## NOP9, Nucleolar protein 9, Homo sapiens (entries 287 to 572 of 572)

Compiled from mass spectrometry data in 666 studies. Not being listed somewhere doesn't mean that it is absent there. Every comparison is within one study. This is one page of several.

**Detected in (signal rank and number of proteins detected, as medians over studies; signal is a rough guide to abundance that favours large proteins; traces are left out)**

Huh7 cells (Homo sapiens with SARS coronavirus); #3300 of 6500 (1 study)
MIA PaCa-2 cells; #3200 of 6100 (7 studies, 2300 to 4100)
peripheral blood mononuclear cells; #3200 of 5900 (3 studies, 2100 to 3600)
T47D cells; #3100 of 5600 (3 studies, 2200 to 4100)
foreskin fibroblasts; #3500 of 7200 (1 study)
IGROV1 cells; #3000 of 5200 (1 study)
Caco-2 cells (Homo sapiens with Severe acute respiratory syndrome coronavirus 2); #3000 of 5100 (4 studies, 2500 to 3600)
peripheral blood leukocytes; #2600 of 4100 (1 study)
lung microvascular endothelial cells; #2800 of 4600 (1 study)
MEG-01 cells; #3500 of 7300 (2 studies, 2400 to 4700)
VCaP cells; #3500 of 7100 (1 study)
JHOC-5 cells; #3400 of 6900 (2 studies, 3400 to 3500)
SW620 cells; #3400 of 6800 (3 studies, 2900 to 4200)
iPSC-derived macrophages; #3500 of 7200 (2 studies, 3300 to 3800)
U1 cells (Homo sapiens with Human immunodeficiency virus 1); #3300 of 6400 (1 study)
Mono-Mac-6 cells; #3200 of 6000 (1 study)
CaOV3 cells; #3000 of 5000 (1 study)
HLE-B3 cells; #2800 of 4600 (1 study)
AsPC-1 cells; #3400 of 6700 (1 study)
urothelial cells (Homo sapiens with BK polyomavirus); #3600 of 7500 (1 study)
HMy2.C1R cells; #3700 of 7700 (1 study)
lung adenocarcinoma cells; #3500 of 7100 (2 studies, 1900 to 5200)
Panc 10.05 cells; #3100 of 5500 (1 study)
pericytes; #3400 of 6500 (1 study)
placenta barrier model; #3600 of 7000 (1 study)
SW480 cells; #3500 of 6900 (7 studies, 2200 to 4500)
valve interstitial cells; #3700 of 7600 (1 study)
BJ-5ta cells; #3400 of 6400 (1 study)
A549 cells (Homo sapiens with Influenza B virus); #3100 of 5300 (1 study)
SKM-1 cells; #3300 of 6000 (1 study)
exocrine pancreas parenchyma; #3300 of 5900 (1 study)
renal proximal tubular epithelial cells (Homo sapiens with BK polyomavirus); #3700 of 7500 (1 study)
HEK293A cells; #2900 of 4400 (1 study)
double-positive cells; #3300 of 5800 (1 study)
cancer cell lines; #3600 of 6900 (2 studies, 2900 to 4300)
neurons; #3300 of 5800 (1 study)
renal proximal tubular epithelial cells; #3800 of 7500 (1 study)
MM.1S cells; #3300 of 5900 (5 studies, 2600 to 4600)
glioma stem cells; #4100 of 8500 (2 studies, 3300 to 4800)
HEK293T cells (Homo sapiens with Severe acute respiratory syndrome coronavirus 2); #3200 of 5200 (1 study)
iPSC-derived astrocytes; #3600 of 6800 (2 studies, 2700 to 4500)
H9 embryonic stem cells; #3000 of 4600 (1 study)
pericytes (Homo sapiens with Human immunodeficiency virus 1 with Severe acute respiratory syndrome coronavirus 2); #3600 of 6500 (1 study)
SNU-387 cells; #3500 of 6300 (2 studies, 2200 to 4800)
granulosa cells; #3300 of 5700 (1 study)
lung tumor; #3700 of 6800 (2 studies, 3400 to 3900)
EGI-1 cells; #3400 of 5800 (1 study)
colorectal cancer organoids; #3500 of 6300 (2 studies, 3300 to 3800)
A1847 cells; #2900 of 4400 (1 study)
breast tumor; #3100 of 4900 (3 studies, 1900 to 3700)
K562 cells; #3800 of 7200 (14 studies, middle half 3200 to 4000)
low-grade serous ovarian carcinoma cell lines; #3300 of 5500 (1 study)
IMR-90 cells; #3900 of 7500 (1 study)
HFFF-TERT fibroblasts; #3700 of 6900 (2 studies, 2900 to 4500)
U2OS cells; #3800 of 7000 (10 studies, middle half 2500 to 4400)
KM12C cells; #3700 of 6800 (1 study)
NIH:OVCAR-3 cells; #3100 of 4900 (1 study)
BLM cells; #3900 of 7700 (1 study)
pericytes (Homo sapiens with Severe acute respiratory syndrome coronavirus 2); #3600 of 6500 (1 study)
colon mucosa; #3200 of 4900 (1 study)
KM12SM cells; #3700 of 6700 (1 study)
DU145 cells; #3600 of 6200 (2 studies, 3200 to 4000)
SK-MEL-239 cells; #3100 of 4700 (1 study)
glioblastoma cells; #3800 of 7200 (3 studies, 3000 to 4200)
PANC-1 cells; #3800 of 7200 (4 studies, 3200 to 4400)
LPS141 cells; #3700 of 6600 (1 study)
HFFF-TERT fibroblasts (Homo sapiens with Vaccinia virus); #3800 of 6900 (2 studies, 2900 to 4700)
naive pluripotent stem cells; #3000 of 4300 (1 study)
AC16 cells; #3700 of 6500 (2 studies, 3600 to 3800)
keratinocytes; #3200 of 4900 (1 study)
Ewing sarcoma cells; #3900 of 7300 (1 study)
lung endothelial cells; #4200 of 8500 (1 study)
SW1990 cells; #3900 of 7000 (1 study)
differentiated neural progenitor cells; #3600 of 5900 (1 study)
RPMI-8226 cells; #3600 of 6200 (2 studies, 3100 to 4200)
bone marrow plasma cells; #3600 of 5900 (1 study)
cervical squamous cell carcinoma cells; #3700 of 6300 (1 study)
TT cells; #4200 of 8100 (1 study)
endothelial colony forming cells; #4300 of 8300 (1 study)
blood outgrowth endothelial cells; #4300 of 8300 (1 study)
aortic endothelial cells; #4300 of 8600 (1 study)
OVSAHO cells; #3300 of 5000 (1 study)
exocrine pancreas; #3900 of 6700 (1 study)
tonsil; #3300 of 5000 (1 study)
brain endothelial cells; #4300 of 8500 (1 study)
umbilical vein endothelial cells; #3600 of 5900 (3 studies, 3100 to 3900)
iPSC-derived microglia; #3900 of 6700 (2 studies)
kidney endothelial cells; #4400 of 8500 (1 study)
telencephalic organoids; #3600 of 5900 (1 study)
SNU-C5 cells (Homo sapiens with Escherichia coli); #4500 of 9100 (1 study)
NCI-H292 cells; #3700 of 6000 (1 study)
articular chondrocytes; #4100 of 7200 (1 study)
HFFF-TERT fibroblasts (Homo sapiens with Human betaherpesvirus 5); #4000 of 7000 (2 studies)
CD4+ CAR-T cells; #3400 of 5100 (1 study)
cancer-associated fibroblasts; #3900 of 6700 (2 studies, 3900 to 4000)
cardiac endothelial cells; #4400 of 8400 (1 study)
Capan-2 cells; #3400 of 4900 (1 study)
pancreatic neuroendocrine neoplasm; #4000 of 7000 (1 study)
CD34+ hematopoietic stem/progenitor cells; #4000 of 7000 (1 study)
HPAF-II cells; #3400 of 4900 (1 study)
SK-OV-3 cells; #3400 of 4800 (1 study)
breast; #3700 of 5900 (1 study)
monocyte-derived macrophages; #3800 of 6200 (2 studies, 3400 to 4200)
microglia; #4100 of 7200 (1 study)
testis; #3700 of 5700 (1 study)
THP-1 cells (Homo sapiens with Semliki Forest virus); #3400 of 4900 (1 study)
U251 cells; #4000 of 6600 (2 studies, 3700 to 4300)
iPSC-derived cardiomyocytes; #3900 of 6400 (2 studies, 3400 to 4400)
SNU-C5 cells; #4400 of 8000 (1 study)
pelvis bone marrow; #3600 of 5500 (1 study)
OECM-1 cells; #4000 of 6700 (1 study)
GSC456 glioblastoma stem cells; #4100 of 7000 (1 study)
SK-MEL-2 cells; #4000 of 6600 (1 study)
liver endothelial cells; #4600 of 8400 (1 study)
Hs 578T cells; #3700 of 5600 (2 studies, 3600 to 3800)
KURAMOCHI cells; #3500 of 5100 (1 study)
ARPE-19 cells; #4500 of 8300 (1 study)
HFF-1 cells; #4200 of 7200 (2 studies, 3200 to 5200)
hepatic stellate cells; #4000 of 6400 (1 study)
Flp-In 293 cells; #4400 of 7700 (1 study)
SKOV3-IP1 cells; #4000 of 6300 (1 study)
HCCLM3 cells; #3800 of 5800 (1 study)
A375R cells; #3800 of 5600 (1 study)
WM239A cells; #4300 of 7200 (1 study)
MRC-5 cells (Homo sapiens with Simian adenovirus Y25 with Severe acute respiratory syndrome coronavirus 2); #3900 of 5900 (1 study)
retinal pigment epithelium; #4300 of 7100 (1 study)
MDA-MB-231 cells; #4100 of 6400 (12 studies, middle half 3100 to 4400)
HEL cells; #3800 of 5500 (1 study)
iPSC-derived dopaminergic neurons; #4800 of 8800 (1 study)
MRC-5 cells; #4000 of 5900 (1 study)
Hep3B2.1-7 cells; #4200 of 6600 (1 study)
vertebra; #3900 of 5700 (1 study)
white matter; #4300 of 6900 (1 study)
H460 cells; #4300 of 6500 (1 study)
synovial membrane; #4400 of 7000 (1 study)
HEK293 Flp-In cells; #4900 of 8400 (1 study)
prostate cancer organoids; #4500 of 7100 (1 study)
head and neck squamous cell carcinoma tumor; #5200 of 9200 (1 study)
skin fibroblasts; #4500 of 6700 (2 studies, 2900 to 6100)
HFFF-TERT fibroblasts (Homo sapiens with human cytomegalovirus); #4700 of 7300 (1 study)
KCNR cells; #5100 of 8700 (1 study)
pancreatic tumor; #5000 of 8200 (2 studies, 4000 to 6000)
melanoma; #4800 of 7300 (1 study)
pancreatic islets; #4800 of 6900 (1 study)
A-498 cells; #5000 of 7400 (1 study)
iPSC-derived astrocytes (Homo sapiens with JC polyomavirus); #5100 of 7600 (1 study)
MAST109 cells; #5700 of 8700 (1 study)

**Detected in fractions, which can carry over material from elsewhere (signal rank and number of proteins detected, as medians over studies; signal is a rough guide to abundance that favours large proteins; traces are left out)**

pancreatic cancer cell lines, nucleus; #350 of 2800 (1 study)
naive pluripotent stem cells, chromatin; #590 of 5600 (1 study)
RPE1 cells, chromatin; #580 of 4600 (1 study)
HEK293 cells, polysome fractions 11-20; #500 of 2300 (1 study)
HEK293 cells, polysome fractions 9-10; #590 of 2900 (1 study)
PNT2 cells, membranes; #710 of 3000 (1 study)
HEK293 cells, chromatin; #920 of 4500 (1 study)
glioblastoma cells, mitochondria-associated membranes; #1300 of 7500 (1 study)
Huh7 cells, nucleus; #1000 of 4200 (1 study)
iPSC-derived cardiac fibroblast matrix, decellularized extracellular matrix; #1300 of 5700 (1 study)
HCT116 cells, nucleus; #1100 of 3700 (2 studies, 790 to 1400)
foreskin fibroblasts, nucleus; #1200 of 4500 (1 study)
IMR-90 cells, insoluble fraction; #1600 of 7300 (1 study)
PC-3 cells, membranes; #1300 of 4600 (1 study)

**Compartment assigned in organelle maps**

nucleus; U2OS cells, NCI-H1975 cells, NCI-H2009 cells, Flp-In 293 cells, iNeurons, CFBE41o- cells
high-density nucleosol, including ribosome; HCC827 cells, MCF7 cells, NCI-H322 cells, U251 cells

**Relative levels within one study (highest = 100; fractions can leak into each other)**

induced pluripotent stem cells 100, embryoid bodies 73, foreskin fibroblasts 47
SD-1 cells 100, Kasumi-1 cells 90, HL-60 cells 83, ME-1 cells 76, down to SKM-1 cells 39
SK-MEL-3 cells 100, G-361 cells 69, RPMI-7951 cells 65, A375 cells 45, down to SH-4 cells 32
SU.86.86 cells 100, COR-L24 cells 55, KYSE-270 cells 53, TT cells 29
PNT2 cells membranes 100, SK-BR-3 cells membranes 85, Caco-2 cells membranes 27
induced pluripotent stem cells 100, HUVEC 26, iPSC-derived endothelial cells 20
HepG2 cells 100, HuH-1 cells 47, Huh7 cells 29, PLC/PRF/5 cells 23, down to PH5CH hepatocytes 8
MCF7 cells 100, SK-MEL-147 cells 93, NCI-H1975 cells 85, NCI-H2030 cells 81, down to A431 cells 32
HepG2 cells 100, HuH-1 cells 47, Huh7 cells 29, PLC/PRF/5 cells 23, down to PH5CH cells 8

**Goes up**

primary B cells isolated from human peripheral blood and cultured | EBV infection (2 days) vs uninfected | 1.5× (n=3)
primary B cells isolated from human peripheral blood and cultured | EBV infection (4 days) vs uninfected | 1.4× (n=3)
brain tissue from human donors | c9+FTLD-TDP vs healthy control | 6.8× (n=10)
surgically resected breast tissue from patients with triple-negative breast cancer | triple-negative breast tumor vs matched adjacent non-tumor tissue | 1.6× (n=9)
primary normal human bronchial epithelial cells (NHBE) grown in culture | DZNep vs vehicle, mock-infected | 2.6× (n=6)
colon tissue from colorectal cancer patients | colorectal cancer tumor vs adjacent normal tissue | 1.8× (n=45)
laser-microdissected epithelial cells from human fallopian tube lesions and high-grade serous carcinoma | invasive carcinoma vs FOXJ1-negative epithelium | 1.9× (n=6)
human HAP1 cells | NAA38 knockout vs wild type | 2.8× (n=4)
crude chromatin fraction of human HEK293 cells | heat shock vs control | 1.7× (n=3)
crude chromatin fraction of human HEK293 cells | heat shock followed by recovery vs control | 1.8× (n=3)
human HFF-1 foreskin fibroblasts | HCMV infection (72 h) vs mock, in wild-type cells | 2× (n=4)
human HFF-1 foreskin fibroblasts | HCMV infection (72 h) vs mock, in ZAP knockout cells | 1.8× (n=4)
human induced pluripotent stem cells 201B7 vs human dermal fibroblasts HDF1388 in culture | iPSC 201B7 vs parental dermal fibroblasts | 2.3× (n=3)
human Ff-I01 iPSCs differentiated into hepatocyte-like cells in 2D culture | day 11 of differentiation vs day 0 iPSCs | 1.4× (n=3)
liver tissue from patients with hepatocellular carcinoma | hepatocellular carcinoma tumor vs adjacent non-tumor tissue | 3.1× (n=124)
membrane proteins from human lung adenocarcinoma cell lines | CL1-5 cell line vs CL1-0 cell line | 1.6× (n=3)
human MKL-1 Merkel cell carcinoma cells | TA shRNA knockdown vs wild type (10 days) | 1.5× (n=3)
human PANC-1 pancreatic cancer cells | PRLX-93936 (500 nM, 10 h) vs DMSO | 1.6× (n=3)
human induced pluripotent stem cell-derived retinal pigment epithelium monolayers | 48 h after enzymatic dissociation vs undissociated monolayer | 1.4× (n=3)
undifferentiated human THP-1 monocytic cells | 20 nm ammonium gold nanoparticles (15 µg/mL, 24 h) vs untreated | 1.5× (n=3)
chromatin fraction of human U2OS cells | H2O2 (60 min) vs untreated | 1.6× (n=4)
human UM-Chor1 chordoma cells expressing Cas9 | TBXT-inhibiting DARPin D4 vs control DARPin E3_5, both with non-targeting sgRNA | 1.9× (n=3)
human UM-Chor1 chordoma cells expressing Cas9 | TBXT-inhibiting DARPin D4 vs control DARPin E3_5, both with IGFBP3 knockout | 1.8× (n=3)

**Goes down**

human A549 cells | PR8 virus with NS1 F103/M106 infection vs mock | 1.8× (n=6)
human A549 lung carcinoma cells | PRDX6 knockdown vs control siRNA | 2.6× (n=3)
brain organoids derived from human induced pluripotent stem cells | prototypic OROV BeAn infection vs mock | 1.6× (n=3)
primary human coronary artery endothelial cells cultured for 7 days | 1% O2 vs 20% O2 for 7 days | 1.5× (n=5)
adipocytes differentiated in culture from stromal vascular fraction cells of human subcutaneous adipose tissue | rosiglitazone vs solvent control | 1.5× (n=7)
human HCC827 lung adenocarcinoma cells | gefitinib-resistant HCC827/GR vs parental HCC827 | 1.5× (n=3)
mitoplasts from human HEK293 cells | ATPAF1, ATPAF2 and FMC1 triple knockout vs wild type | 1.6× (n=2)
human HEK293T cells | chronic heat stress 39 °C for 4 days vs 37 °C, Hsp90β knockout | 1.7× (n=3)
human HFFF-TERT telomerase-immortalised foreskin fibroblasts | MVA infection (12 h) vs mock-infected | 1.6× (n=2)
human HFFF-TERT telomerase-immortalised foreskin fibroblasts | MVA infection (18 h) vs mock-infected | 1.7× (n=2)
NP-40-insoluble fraction of human IMR90 lung fibroblasts | replicative senescent vs proliferative | 1.5× (n=4)
induced hepatocytes differentiated from human iPSCs in culture vs human induced pluripotent stem cells | induced hepatocytes vs iPSCs, both control | 2.2× (n=5)
human hiPSC-derived Ngn2-induced neurons vs human hiPSCs | Ngn2-induced neurons (18 days) vs hiPSCs | 2.5× (n=2)
H9 human embryonic stem cells differentiating into induced neurons by NGN2 induction | day 1 vs day 0 of neuronal differentiation | 1.5× (n=2)
H9 human embryonic stem cells differentiating into induced neurons by NGN2 induction | day 2 vs day 0 of neuronal differentiation | 1.8× (n=2)
H9 human embryonic stem cells differentiating into induced neurons by NGN2 induction | day 4 vs day 0 of neuronal differentiation | 2.4× (n=2)
H9 human embryonic stem cells differentiating into induced neurons by NGN2 induction | day 6 vs day 0 of neuronal differentiation | 2.1× (n=2); this study has 3 more such comparisons
human iPSC-derived NGN2-induced glial-free excitatory neurons (igNeurons) differentiated from iPSCs | 9 days of differentiation vs undifferentiated iPSCs | 2.1× (n=3)
human iPSC-derived NGN2-induced glial-free excitatory neurons (igNeurons) differentiated from iPSCs | day 15 vs day 9 of differentiation | 1.7× (n=3)
human iPSC-derived NGN2-induced glial-free excitatory neurons (igNeurons) differentiated from iPSCs | day 40 neurons vs undifferentiated iPSCs | 11× (n=3)
human iPSC-derived cells carrying doxycycline-inducible NGN2, cultured feeder-free | day 7 of neuronal induction vs undifferentiated iPSCs | 1.6× (n=3)
human iPSC-derived endothelial cells vs human induced pluripotent stem cells | iPSC-derived endothelial cells (day 21) vs undifferentiated iPSCs | 4× (n=3)
human induced pluripotent stem cells differentiated into keratinocytes in culture | day 17 of differentiation vs day 0 | 1.9× (n=5)
human KOLF2.1J iPSCs differentiated into neurons in culture | day 7 of neuronal differentiation vs undifferentiated iPSCs | 1.7× (n=5)
human KOLF2.1J iPSCs differentiated into neurons in culture | day 10 of neuronal differentiation vs undifferentiated iPSCs | 2.9× (n=5)
human KOLF2.1J iPSCs differentiated into neurons in culture | day 14 of neuronal differentiation vs undifferentiated iPSCs | 3.1× (n=5)
human KOLF2.1J iPSCs differentiated into neurons in culture | day 21 of neuronal differentiation vs undifferentiated iPSCs | 3× (n=5)
human KOLF2.1J iPSCs differentiated into neurons in culture | day 28 of neuronal differentiation vs undifferentiated iPSCs | 4× (n=5)
human K029A melanoma cells | chronic BRAF-inhibitor resistant vs parental, both DMSO-treated | 1.4× (n=3)
NP-40-soluble proteins of human K562 cells | heat shock (0 h recovery) vs mock shock | 2.6× (n=3)
NP-40-soluble proteins of human K562 cells | heat shock (1 h recovery) vs mock shock | 1.9× (n=3)
NP-40-soluble proteins of human K562 cells | heat shock (3 h recovery) vs mock shock | 2× (n=3)
fresh-frozen tumour tissue from patients with liver or bile duct cancers | hepatocellular carcinoma vs intrahepatic cholangiocarcinoma on normal liver | 3.8× (n=6)
human LUHMES cells differentiated towards neurons in culture | day 15 of differentiation vs day 0, wild type | 2.9× (n=3)
human MCF10A cells | TGF-β1 (10 days) vs untreated | 1.3× (n=2)
human MCF-7 breast cancer cells FACS-sorted from 3D spheroids | co-culture with neural progenitor cells vs spheroids alone | 1.5× (n=4)
human MDA-MB-231 breast cancer cells | palbociclib (7 days) vs DMSO, in serum-containing medium | 1.6× (n=2)
human MDA-MB-231 breast cancer cells | palbociclib (7 days) vs DMSO, serum-free medium for the last 24 h | 1.3× (n=3)
human MDA-MB-231 breast cancer cells vs human MCF-10A breast epithelial cells | MDA-MB-231 triple-negative breast cancer cells vs non-tumorigenic MCF-10A cells | 3.7× (n=9)
human MDA-MB-231 triple-negative breast cancer cells | radioresistant vs parental (radiosensitive) | 2× (n=3)
human PANC-1 pancreatic cancer cells | RMC-7977 (168 h) vs DMSO | 1.6× (n=3)
human PaTu-8902 pancreatic cancer cells | 5 uM brequinar (24 h) vs DMSO | 1.5× (n=3)
human PaTu-8902 pancreatic cancer cells | 500 nM brequinar (7 days) vs DMSO | 2.4× (n=3)
human PaTu-8902 pancreatic cancer cells | 5 uM brequinar (7 days) vs DMSO | 3.8× (n=3)
human PC3 prostate cancer cells vs human RWPE-1 benign prostate epithelial cells | PC3 prostate cancer cells vs benign RWPE-1 cells, both in MEM | 1.6× (n=3)
primary human hepatocytes in culture | diclofenac (6 h) vs untreated | 2× (n=3)
primary human hepatocytes in culture | interleukin-6 plus diclofenac vs interleukin-6 alone (6 h) | 2.8× (n=3)
human ReNcell neural stem cells differentiated into neurons | day 8 vs day 0 of neuronal induction, 2D culture | 1.5× (n=2)
human ReNcell neural stem cells differentiated into neurons | day 18 vs day 0 of neuronal induction, 2D culture | 1.6× (n=2)
human RPE1 cells arrested in G1 with palbociclib | palbociclib 6 days vs 2 days | 1.4× (n=3)
human SH-SY5Y neuroblastoma cells | FT671 vs DMSO, undifferentiated | 2.1× (n=3)
human SW620 colorectal cancer cells | oxaliplatin vs untreated, both with scramble siRNA | quantified only in siScramble (n=3)
human SW620 colorectal cancer cells | oxaliplatin vs untreated, both with OGT knockdown | 7.6× (n=3)
human U2OS cells | EL133 vs DMSO | 1.6× (n=4)
human U2OS cells | Bardoxolone vs DMSO | 1.8× (n=4)
tissue-engineered human veins | reconditioning with whole blood vs decellularized | 1.3× (n=15)
human WI-38 fibroblast cells | aging vs control | 2×

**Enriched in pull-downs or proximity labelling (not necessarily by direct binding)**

streptavidin bead pull-downs from lysates of differentiated human KM571 muscle cells | LNA phosphorothioate SSO pull-down vs beads alone | quantified only in LNA SSO (n=3)
streptavidin bead pull-downs from lysates of differentiated human KM571 muscle cells | 2'MOE phosphorothioate SSO pull-down vs beads alone | quantified only in 2'MOE SSO (n=3)
streptavidin bead pull-downs from lysates of differentiated human KM571 muscle cells | tcDNA phosphorothioate SSO pull-down vs beads alone | quantified only in tcDNA SSO (n=3)
streptavidin bead pull-downs from lysates of differentiated human KM571 muscle cells | tcDNA TSB-C1 pull-down vs beads alone | quantified only in tcDNA TSB-C1 (n=3)
streptavidin bead pull-downs from lysates of differentiated human KM571 muscle cells | tcDNA TSB-T3 pull-down vs beads alone | quantified only in tcDNA TSB-T3 (n=3)
pull-downs with recombinant AMP-Rlig1 from lysates of human HEK293 Rlig1-knockout cells vs pull-downs with beads alone from lysates of human HEK293 Rlig1-knockout cells | AMP-Rlig1 pull-down vs bead control, unstressed cells | quantified only in AMP-Rlig1 (n=3)
human 293T cells | organic solvent extraction of cross-linked nucleic acid-protein complexes vs total cell lysate | 8.2× (n=3)
anti-dsRNA antibody pull-downs from RNase T1-treated human HEK293T cell lysate | K1 anti-dsRNA antibody pull-down vs control, after RNase T1 treatment | 3.1× (n=4)

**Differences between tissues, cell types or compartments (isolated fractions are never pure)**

Homo sapiens CD4+ T cells | nucleus vs cytosol, resting cells | 3.1× higher (n=3)
Homo sapiens | embryonic stem cells vs foreskin fibroblasts | quantified only in hESCs (n=3)
Homo sapiens | fibroblasts vs iPSCs | 2× lower (n=3)
Homo sapiens | foreskin fibroblasts vs H9 embryonic stem cells | 1.4× lower (n=3)
Homo sapiens | foreskin fibroblasts vs HS980 embryonic stem cells | 1.7× lower (n=3)
Homo sapiens foreskin fibroblasts | nuclear vs cytoplasmic fraction, mock-infected | 6.6× higher (n=3)
Homo sapiens HEK293F cells | nuclear fraction vs cytoplasmic fraction | 3.4× higher (n=4)
Homo sapiens | HepG2 cells vs PH5CH hepatocytes | 13× higher (n=3)
Homo sapiens | HLE cells vs PH5CH hepatocytes | 3× higher (n=3)
Homo sapiens | HT-29 cells vs iPSCs | 1.4× lower (n=3)
Homo sapiens | HUVECs vs iPSCs | 3.2× lower (n=3)
Homo sapiens | hiPS cells vs HEK293 cells, both carrying inducible KRAB-dCas9 | 1.9× higher (n=3)
human neural stem cells | nucleus vs whole cell input | 1.7× higher (n=4)
human neural stem cells | nucleus vs cytosol | 1.8× higher (n=4)
Homo sapiens | hSYN1::dTomato+ neurons vs SOX2::EGFP+ progenitors at day 40 | 1.8× lower (n=3)
Homo sapiens | hSYN1::dTomato+ neurons vs SOX2::EGFP+ progenitors at day 60 | 1.4× lower (n=3)
Homo sapiens | RKO cells vs iPSCs | 1.4× lower (n=3)
Homo sapiens | SCC-25 cells vs HSC-6 cells | 1.7× higher (n=3)

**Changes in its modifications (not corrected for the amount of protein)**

K20 acetylation (Q86U38): human HAP1 cells | MS-275 (3 µM, 24 h) vs untreated | 1.4× higher (n=3)
K236 acetylation (Q86U38): human HAP1 cells | HDAC3 knockout with catalytically inactive HDAC3 vs wild type | 1.7× higher (n=3)
S7 phosphorylation (Q86U38): human NCI-H358 lung cancer cells | MRTX1257 (24 h) vs DMSO | 2.2× lower (n=4)
S7 phosphorylation (Q86U38): human MIA PaCa-2 pancreatic cancer cells | MRTX1257 (24 h) vs DMSO | 2.2× lower (n=4)
S7 phosphorylation (Q86U38): human retinal pigment epithelial cells | okadaic acid vs untreated | 1.3× lower (n=3)
S7 phosphorylation (Q86U38): human RPE-1 retinal pigment epithelial cells | DYRK1A(WT)-SFB overexpression vs parental | 2× lower (n=4)
S7 phosphorylation (Q86U38): human RPE-1 retinal pigment epithelial cells | kinase-dead DYRK1A(K188R)-SFB vs wild-type DYRK1A-SFB overexpression | 1.5× higher (n=4)
S7 phosphorylation (Q86U38): human SW837 colorectal cancer cells | MRTX1257 (24 h) vs DMSO | 1.5× lower (n=4)